## TG 17:1_34:3

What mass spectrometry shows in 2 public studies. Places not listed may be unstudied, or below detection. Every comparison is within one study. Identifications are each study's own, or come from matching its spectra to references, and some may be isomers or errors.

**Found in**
blood plasma (Homo sapiens) [1 study]
blood plasma (Mus musculus) [1 study]

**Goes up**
long-chain triglyceride ketogenic diet vs control diet — plasma of mice bearing A375 human melanoma xenografts — 2.2× (n=11)
LCT-MCT ketogenic diet vs control diet — plasma of mice bearing A375 human melanoma xenografts — 2× (n=10)
long-chain triglyceride ketogenic diet vs control diet — plasma of mice bearing WM3000 human melanoma xenografts — 4.1× (n=12)
LCT-MCT ketogenic diet vs control diet — plasma of mice bearing WM3000 human melanoma xenografts — 3.5× (n=12)
long-chain triglyceride ketogenic diet vs control diet — plasma of mice bearing WM47 human melanoma xenografts — 5× (n=7)